**Asz1, Ankyrin repeat, SAM and basic leucine zipper domain containing 1, Rattus norvegicus**

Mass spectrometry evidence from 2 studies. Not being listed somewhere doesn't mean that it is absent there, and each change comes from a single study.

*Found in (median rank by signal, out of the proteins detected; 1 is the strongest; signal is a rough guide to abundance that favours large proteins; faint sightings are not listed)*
  spermatocytes	rank 1500 of 4300 (1 study)
  spermatids	rank 1800 of 4200 (1 study)
  testis	rank 2500 of 5600 (1 study)
  Sertoli cells	rank 2300 of 4400 (1 study)

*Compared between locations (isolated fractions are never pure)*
  testis vs kidney, in Rattus norvegicus: quantified only in testis (n=4)